## Xenopus laevis Dolichyl-diphosphooligosaccharide--protein glycosyltransferase subunit 2 (rpn2.L)

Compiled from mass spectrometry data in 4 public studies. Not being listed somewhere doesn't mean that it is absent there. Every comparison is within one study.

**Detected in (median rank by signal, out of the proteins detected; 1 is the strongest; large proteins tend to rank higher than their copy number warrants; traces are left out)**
  blastomeres; #21 of 100 (1 study)
  animal cap blastomeres; #260 of 740 (1 study)
  oocytes; #880 of 5100 (1 study)

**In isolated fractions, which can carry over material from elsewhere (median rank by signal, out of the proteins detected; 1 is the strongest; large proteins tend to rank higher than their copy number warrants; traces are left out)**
  egg extract, sucrose gradient fraction; #19 of 2000 (1 study)